**Mus musculus Dgkz, Diacylglycerol kinase zeta [Q80UP3]**

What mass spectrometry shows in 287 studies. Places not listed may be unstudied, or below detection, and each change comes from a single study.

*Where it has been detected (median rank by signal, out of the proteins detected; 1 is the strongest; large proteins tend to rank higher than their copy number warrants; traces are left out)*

  Purkinje cells	rank 260 of 2600 (1 study)
  preMegE bone marrow progenitors	rank 840 of 4200 (1 study)
  blood progenitor cells	rank 1300 of 8300 (1 study)
  pancreas	rank 1400 of 7900 (1 study)
  primary neurons	rank 1700 of 9200 (1 study)
  naive CD4+ T cells	rank 1200 of 4200 (2 studies, 910 to 1400)
  preCFU-E bone marrow progenitors	rank 1200 of 4400 (1 study)
  liver endothelial cells	rank 1200 of 4100 (1 study)
  B cells	rank 1500 of 6800 (2 studies, 1100 to 1900)
  T cells	rank 1500 of 6100 (3 studies, 840 to 2800)
  cerebellum	rank 1200 of 3600 (11 studies, middle half 700 to 1300)
  forebrain excitatory neurons	rank 1300 of 4700 (1 study)
  mast cells	rank 1600 of 6600 (1 study)
  N9 microglia	rank 1600 of 6300 (1 study)
  induced regulatory T cells	rank 1300 of 3800 (1 study)
  cerebral cortex	rank 1700 of 6300 (11 studies, middle half 1300 to 2300)
  leukemia stem cells	rank 1700 of 6100 (2 studies, 1200 to 2200)
  prefrontal cortex	rank 1600 of 5600 (4 studies, 1100 to 2100)
  cortex	rank 1200 of 2900 (2 studies, 890 to 1500)
  glomerular endothelial cells	rank 1400 of 4000 (1 study)
  medial prefrontal cortex	rank 1100 of 2400 (1 study)
  spinal cord macrophages	rank 2100 of 8400 (1 study)
  BMA3.1A7 cells	rank 1700 of 5500 (1 study)
  AML cells	rank 1700 of 5600 (1 study)
  lineage-negative bone marrow cells	rank 1500 of 4000 (1 study)
  Hoxb8-FL cells	rank 1200 of 2600 (1 study)
  hematopoietic stem cells	rank 1600 of 4900 (2 studies, 760 to 2500)
  glomeruli	rank 2300 of 9700 (1 study)
  immortalized bone marrow-derived macrophages	rank 1700 of 5100 (3 studies, 1400 to 2000)
  liver sinusoidal endothelial cells	rank 2000 of 6500 (1 study)
  thalamus	rank 2300 of 8800 (1 study)
  dorsal root ganglion	rank 2200 of 7900 (3 studies, 1800 to 2900)
  Th2 cells	rank 2100 of 7200 (2 studies, 2100 to 2200)
  NSC-34 cells	rank 2000 of 6300 (1 study)
  hematopoietic progenitor cells	rank 2100 of 6600 (1 study)
  CD4+ T cells	rank 2100 of 7100 (7 studies, 1200 to 3200)
  activated B cells	rank 2200 of 7800 (2 studies, 1400 to 3100)
  activated CD4+ T cells	rank 1800 of 4600 (2 studies, 1600 to 1900)
  kidney glomerulus	rank 2400 of 8800 (1 study)
  brain	rank 2000 of 5700 (36 studies, middle half 1700 to 2200)
  peritoneal mast cells	rank 1800 of 4700 (1 study)
  hippocampus	rank 1800 of 4500 (33 studies, middle half 1500 to 2200)
  lymph node T cells	rank 2200 of 7000 (1 study)
  lung neutrophils	rank 1700 of 4000 (2 studies, 1100 to 2300)
  bone marrow inflammatory monocytes	rank 2200 of 6700 (1 study)
  activated splenocytes	rank 1900 of 5000 (1 study)
  immortalized macrophages	rank 1600 of 3400 (2 studies, 990 to 2200)
  thymus	rank 2400 of 7800 (3 studies, 760 to 2600)
  preosteoclasts	rank 2100 of 5600 (1 study)
  blood myeloid cells	rank 2200 of 6000 (1 study)
  bone marrow-derived macrophages	rank 2300 of 6200 (7 studies, 1200 to 2900)
  corpus callosum	rank 2100 of 5100 (2 studies, 1800 to 2400)
  spleen B cells	rank 2300 of 5900 (2 studies, 2200 to 2400)
  olfactory bulb	rank 1800 of 3600 (3 studies, 1600 to 2800)
  striatum	rank 2200 of 5700 (7 studies, 1700 to 3100)
  RAW264.7 cells	rank 2200 of 5300 (3 studies, 1200 to 2500)
  naive CD8+ T cells	rank 2100 of 4700 (2 studies, 1800 to 2300)
  IMG microglial cells	rank 2700 of 7700 (2 studies, 2600 to 2800)
  bone marrow neutrophils	rank 1900 of 4100 (2 studies, 1400 to 2500)
  cultured microglia	rank 2600 of 7000 (1 study)
  J774A.1 cells	rank 2500 of 5900 (1 study)
  quadriceps muscle	rank 2100 of 4000 (1 study)
  frontal cortex	rank 2400 of 5400 (2 studies, 2400 to 2500)
  Hoxb8 progenitor cells	rank 2300 of 4800 (1 study)
  hippocampal neurons	rank 2900 of 7300 (2 studies, 1400 to 4400)
  cortical astrocytes	rank 2700 of 6500 (1 study)
  mesangial cells	rank 2000 of 3500 (1 study)
  bone marrow monocytes	rank 2200 of 4100 (1 study)
  BV-2 cells	rank 2800 of 6200 (3 studies, 1200 to 3000)
  natural killer cells	rank 2400 of 4600 (2 studies, 2300 to 2500)
  synovial fluid cells	rank 2000 of 3100 (1 study)
  cytotoxic T cells	rank 2900 of 6600 (5 studies, 1200 to 3500)
  osteoclasts	rank 2100 of 3400 (1 study)
  bone marrow	rank 3100 of 7600 (2 studies, 2700 to 3500)
  midbrain	rank 2600 of 5100 (1 study)
  dentate gyrus	rank 2300 of 3800 (2 studies, 1800 to 2800)
  Neuro-2a cells	rank 3200 of 7200 (2 studies, 2900 to 3500)
  bone marrow pro/pre-B cells	rank 2500 of 4200 (1 study)
  Ba/F3 cells	rank 2800 of 5300 (2 studies, 2600 to 3000)
  Hoxb8-derived neutrophils	rank 2400 of 3900 (1 study)
  Hoxb8-derived macrophages	rank 2700 of 5100 (2 studies, 2700 to 2800)
  soleus muscle	rank 2700 of 4800 (1 study)
  microglia	rank 3200 of 6700 (4 studies, 2100 to 4100)
  heart	rank 2800 of 4900 (5 studies, 2200 to 5000)
  peritoneal macrophages	rank 3200 of 6800 (1 study)
  sciatic nerve	rank 3400 of 7000 (3 studies, 2000 to 4900)
  hippocampal CA pyramidal cell layer	rank 2500 of 3800 (1 study)
  cortical neurons	rank 3100 of 5900 (4 studies, 3000 to 4400)
  spleen	rank 3500 of 7500 (9 studies, middle half 2600 to 3800)
  CD8+ T cells	rank 3400 of 6800 (10 studies, middle half 2600 to 4000)
  skeletal muscle	rank 3200 of 6100 (2 studies, 2300 to 4100)
  γδT17 cells	rank 3200 of 6100 (1 study)
  fetal liver HSPCs	rank 2600 of 3800 (1 study)
  cortical neurons (Mus musculus with West Nile virus)	rank 2900 of 4800 (1 study)
  hypothalamus	rank 3600 of 6600 (2 studies, 3400 to 3700)
  lung	rank 3600 of 6500 (12 studies, middle half 3300 to 3800)
  gonadal white adipocytes	rank 3900 of 7600 (1 study)
  nucleus pulposus	rank 2900 of 4300 (1 study)
  cardiac outflow tract	rank 3500 of 6200 (1 study)
  spermatogonia	rank 3800 of 7300 (1 study)
  retina	rank 3900 of 7500 (2 studies, 2900 to 4900)
  glomerulus	rank 3600 of 6300 (3 studies, 3200 to 4700)
  femur	rank 3600 of 6200 (1 study)
  kidney	rank 3600 of 6200 (4 studies, 1200 to 4600)
  forearm bone	rank 3700 of 6400 (1 study)
  small intestine	rank 3300 of 5200 (1 study)
  right atrium	rank 3400 of 5500 (1 study)
  liver-recruited macrophages	rank 3200 of 4600 (1 study)
  left atrium	rank 3500 of 5500 (1 study)
  ovary	rank 4000 of 6900 (2 studies, 3200 to 4700)
  liver	rank 3800 of 6400 (11 studies, middle half 3500 to 4000)
  thoracic aorta	rank 4300 of 7900 (1 study)
  spinal cord neural stem cells	rank 3500 of 5400 (1 study)
  peritoneal exudate cells	rank 3300 of 4700 (1 study)
  marginal zone B cells	rank 3400 of 4900 (1 study)
  splenic marginal zone B cells	rank 3400 of 4900 (1 study)
  brain endothelial cells	rank 3700 of 5500 (1 study)
  embryo	rank 3800 of 5700 (1 study)
  kidney tubules	rank 3900 of 6100 (2 studies, 3400 to 4400)
  nucleus accumbens	rank 3700 of 5400 (1 study)
  ileum	rank 4000 of 6100 (1 study)
  pelvis	rank 4000 of 6100 (1 study)
  head	rank 3900 of 5800 (1 study)
  posterior presomitic mesoderm	rank 4500 of 7400 (1 study)
  forebrain	rank 4600 of 7600 (1 study)
  stomach	rank 4800 of 8000 (2 studies, 4600 to 5000)
  colon epithelial cells	rank 4800 of 7700 (1 study)
  diaphragm	rank 4300 of 6100 (1 study)
  embryonic fibroblasts	rank 4800 of 7600 (2 studies, 3400 to 6100)
  embryonic stem cells	rank 4800 of 7200 (2 studies, 4500 to 5000)
  colon	rank 5300 of 8800 (3 studies, 4200 to 6600)
  large intestine	rank 4800 of 7300 (1 study)
  anterior presomitic mesoderm	rank 4900 of 7500 (1 study)
  somites	rank 5000 of 7500 (1 study)
  B16-F10 cells	rank 4900 of 7400 (1 study)
  intestine	rank 5300 of 8000 (1 study)
  MIN6 cells	rank 5600 of 8300 (1 study)
  visceral adipose tissue	rank 5900 of 8700 (1 study)
  subcutaneous adipose tissue	rank 6000 of 8700 (1 study)

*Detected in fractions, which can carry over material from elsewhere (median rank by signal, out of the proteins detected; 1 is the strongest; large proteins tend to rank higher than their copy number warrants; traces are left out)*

  brain, membranes	rank 1200 of 4300 (2 studies, 1200 to 1300)
  cerebral cortex, cytosol	rank 1700 of 8200 (1 study)
  hippocampus, cytosol	rank 1700 of 7800 (1 study)
  cerebral cortex, synaptoneurosomes	rank 1800 of 8600 (1 study)

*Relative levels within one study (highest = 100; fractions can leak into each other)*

  glomerular endothelial cells 100, mesangial cells 43
  brain 100, kidney 29, liver 26
  thymus 100, spleen 20
  cultured microglia 100, BV-2 cells 95, microglia 33
  cerebellum 100, hippocampus 70, cerebral cortex 49
  brain 100, kidney 35, liver 33
  brain 100, bone marrow 58, lung 42, skeletal muscle 41, down to liver 16
  dorsal spinal cord 100, dorsal root ganglion 76, sciatic nerve 40, paw skin 11
  cerebellum 100, hippocampus 45, frontal cortex 44, olfactory bulb 35, down to tectum 19

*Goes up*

  brain of C57BL/6J mice; 4 weeks vs 1 week of age: 2.6-fold (n=9)
  mouse E14Tg2a embryonic stem cells; epiblast-like stem cells (72 h) vs 2iL ground state: 1.8-fold (n=3)
  mouse embryonic stem cell-derived gastruloids; 48 h vs 0 h: quantified only in 48 h (n=3)
  medium conditioned for 24 h by gonadal white adipose tissue adipocytes from high-fat-diet-fed mice; medium from Atg7 knockout adipocytes vs medium from wild type adipocytes, both on high-fat diet: 1.5-fold (n=4)
  cytoplasmic fraction of livers from 3-month-old C57BL/6 mice; hepatocyte-specific Atg7 knockout vs control: 3.1-fold
  CD11b-positive microglia isolated from cerebrum of mice; APP NL-G-F knock-in vs wild type, 6 months old: 1.9-fold (n=3)
  CD11b-positive microglia isolated from cerebrum of mice; APP NL-G-F knock-in vs wild type, 12 months old: 2.1-fold (n=3)

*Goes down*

  primary B cells from mouse lymph nodes, activated in culture; LPS + IL-4 stimulation vs naive: 3.1-fold (n=3)
  primary B cells from mouse lymph nodes; activated vs naive: 2.1-fold (n=3)
  CD19+ B cells sorted from lymph nodes of adult C57BL/6 mice; LPS and IL-4 (24 h) vs naive: 2-fold (n=3)
  B cells purified from lymph nodes of adult C57BL/6 mice; anti-CD40 + IL-4 (40 h) vs naive: 2.3-fold (n=3)
  B cells purified from lymph nodes of adult C57BL/6 mice; anti-IgM + anti-CD40 (40 h) vs naive: 2.4-fold (n=3)
  B cells purified from lymph nodes of adult C57BL/6 mice; anti-IgM + anti-CD40 + IL-4 (40 h) vs naive: 2.3-fold (n=3)
  sorted CD45-intermediate B220-intermediate IgM-negative pro- and pre-B cell precursors from bone marrow of mice; leukemia with heterozygous mutant IL7R vs control pro/pre-B cells: 1.9-fold (n=3)
  primary CD4+ T cells from mice transduced with an empty vector; CD3/CD28 activation for 48 h vs non-stimulated, empty vector: 1.5-fold (n=4)
  CD8+ T cells from wild-type mice; CD3/CD28 stimulation for 48 h vs not stimulated, Foxk1 knockout: 1.7-fold (n=4)
  cerebellum of adult mice; insulin glargine vs vehicle, in Atm knockout: 1.6-fold (n=3)
  EpCAM+ colonic epithelial cells sorted from distal colon of C57BL/6 mice; wild-type C. rodentium-attached cells (6 dpi) vs uninfected: 1.6-fold (n=3)
  EpCAM+ colonic epithelial cells sorted from distal colon of C57BL/6 mice; CRM12 C. rodentium-attached cells (6 dpi) vs uninfected: 1.7-fold (n=3)
  corpus callosum of mice; lysolecithin lesion at 7 dpi vs no injection: 1.8-fold (n=4)
  mouse embryonic fibroblasts and early iPSC colonies during reprogramming with Yamanaka factors; CYLD-deficient vs wild-type, day 3 of reprogramming: 1.7-fold (n=3)
  mouse embryonic fibroblasts and early iPSC colonies during reprogramming with Yamanaka factors; CYLD-deficient vs wild-type, day 4 of reprogramming: 2.2-fold (n=3)
  immortalized mouse macrophages with CRISPR MARCKS knockout; LPS (6 h) vs untreated, in MARCKS knockout cells: 1.6-fold (n=3)
  cytoplasmic fraction of livers from 3-month-old C57BL/6 mice; p62 T352A knock-in vs p62 wild type, both with hepatocyte Atg7 knockout: 2.4-fold
  MutuDC dendritic cell line from mouse; CpG vs mock: 1.6-fold (n=3)
  sorted male germ cells from mouse testis; early pachytene vs zygotene spermatocytes: 1.6-fold (n=3)
  visceral white adipose tissue of adult male C57BL/6 mice; high-fat diet vs control diet: 11-fold (n=6)

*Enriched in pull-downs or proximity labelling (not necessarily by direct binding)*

  phagosome lumen proximity-labeling pull-downs from immortalized mouse bone marrow-derived macrophages; HRP-coated E. coli phagosome labeling vs unlabeled E. coli control: quantified only in HRP E. coli (n=3)
  streptavidin pull-downs from plantar paw skin of adult mice fed biotin water; Advillin-Cre TurboID vs Cre-negative control, both given biotin water: quantified only in TurboID peripheral terminals (n=9)

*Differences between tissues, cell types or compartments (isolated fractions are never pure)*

  Mus musculus; isolated brain endothelial cells vs full brain tissue: 4-fold lower (n=4)
  Mus musculus synaptic membranes; cerebellum vs hippocampus, males: 4.1-fold higher (n=4)
  Mus musculus; cerebellum vs frontal cortex: 2.2-fold higher (n=8)
  Mus musculus; kidney vs brain: 3.5-fold lower (n=2)
  Mus musculus; kidney vs brain: 2.9-fold lower (n=2)
  Mus musculus; liver vs brain: 3.8-fold lower (n=2)
  Mus musculus; liver vs brain: 3-fold lower (n=2)
  Mus musculus nuclear extract; lung vs liver, ZT7: 2.7-fold higher (n=3)
  Mus musculus nuclear extract; lung vs liver, ZT10: 3.2-fold higher (n=3)
  Mus musculus; mesangial cells vs endothelial cells: 2.2-fold lower (n=5)
  Mus musculus; sorted mast cells vs total peritoneal exudate cells: 4.6-fold higher (n=6)
  Mus musculus; pDC vs cDC1: 3.2-fold higher (n=4)
  Mus musculus; pDC vs cDC2: 2.1-fold higher (n=4)
  Mus musculus; podocytes vs endothelial cells: quantified only in endothelial (n=5)
  Mus musculus; preCFU-E vs preMegE, both wild type: 1.8-fold lower (n=3)
  heart tissue of mice; right atrium vs right ventricle: 1.6-fold higher (n=3)
  Mus musculus; thymus vs spleen: 4.1-fold higher (n=3)

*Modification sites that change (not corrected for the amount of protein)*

  S706 phosphorylation (Q80UP3): mouse Ba/F3 pro-B cells expressing JAK2; EPO vs untreated, wild-type JAK2: quantified only in WT EPO (n=4)
  S706 phosphorylation (Q80UP3): mouse Ba/F3 pro-B cells expressing JAK2; ruxolitinib and EPO vs EPO alone, wild-type JAK2: 3.7-fold lower (n=4)